**BT_3992 (Putative anti-sigma factor) in Bacteroides thetaiotaomicron**

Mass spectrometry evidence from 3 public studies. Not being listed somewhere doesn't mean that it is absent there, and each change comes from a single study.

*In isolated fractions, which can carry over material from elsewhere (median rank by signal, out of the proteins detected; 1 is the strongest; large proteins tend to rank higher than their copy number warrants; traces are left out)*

- cultured cells, membranes — #850 of 3200 (1 study)

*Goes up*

- egg-white protein vs glucose as sole carbon source [Bacteroides thetaiotaomicron VPI-5482 cultures in minimal medium]: quantified only in Egg white (n=3)
- soy protein vs glucose as sole carbon source [Bacteroides thetaiotaomicron VPI-5482 cultures in minimal medium]: quantified only in Soy protein (n=3)
- rokA (glucokinase) deletion vs wild type [whole cells of Bacteroides thetaiotaomicron VPI-5482]: 1.5-fold (n=5)

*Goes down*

- BT1221 (G6PDH) deletion vs wild type [whole cells of Bacteroides thetaiotaomicron VPI-5482]: 1.6-fold (n=6)